Title: ppp4r2a (Serine/threonine-protein phosphatase 4 regulatory subunit 2-A) in Danio rerio [Q6P964]

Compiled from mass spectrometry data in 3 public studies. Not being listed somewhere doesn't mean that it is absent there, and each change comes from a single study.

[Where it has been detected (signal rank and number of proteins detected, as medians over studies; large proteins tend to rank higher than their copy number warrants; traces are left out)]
larval trunk; no. 3000 of 5700 (1 study)
PAC2 cells; no. 3200 of 6400 (1 study)
embryo; no. 4800 of 7700 (1 study)